## At5g38890 (At5g38890) in Arabidopsis thaliana

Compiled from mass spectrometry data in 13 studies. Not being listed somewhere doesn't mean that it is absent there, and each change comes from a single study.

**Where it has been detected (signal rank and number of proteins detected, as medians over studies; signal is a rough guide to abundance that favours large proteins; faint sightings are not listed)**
cultured cells | no. 1500 of 3500 (3 studies, 760 to 3100)
cell suspension culture | no. 2300 of 4800 (1 study)
seedling | no. 2700 of 5800 (5 studies, 2400 to 3500)
root | no. 2700 of 4800 (1 study)
seed | no. 3900 of 7800 (1 study)
whole plant | no. 5200 of 7600 (2 studies, 3200 to 7200)

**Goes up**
phosphate vs phosphate-starved [Arabidopsis thaliana suspension cell cultures]: 1.6-fold (n=4)
150 mM NaCl for 2 days vs untreated, in Col-0 [seedlings of Arabidopsis thaliana Col-0]: 1.8-fold (n=3)